# Medium-chain specific acyl-CoA dehydrogenase, mitochondrial (ACADM), Macaca fascicularis [Q8HXY8]

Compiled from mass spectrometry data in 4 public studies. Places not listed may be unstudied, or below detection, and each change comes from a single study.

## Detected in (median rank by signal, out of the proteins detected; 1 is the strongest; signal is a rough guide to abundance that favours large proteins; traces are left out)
• liver [#200 of 4300 (1 study)]
• sperm [#180 of 1500 (1 study)]
• spinal cord [#1000 of 5200 (1 study)]
• cerebral cortex [#1600 of 5300 (1 study)]

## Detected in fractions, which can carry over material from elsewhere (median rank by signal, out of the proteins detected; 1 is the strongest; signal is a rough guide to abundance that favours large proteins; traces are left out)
• cerebral cortex, synaptosomes [#390 of 7900 (1 study)]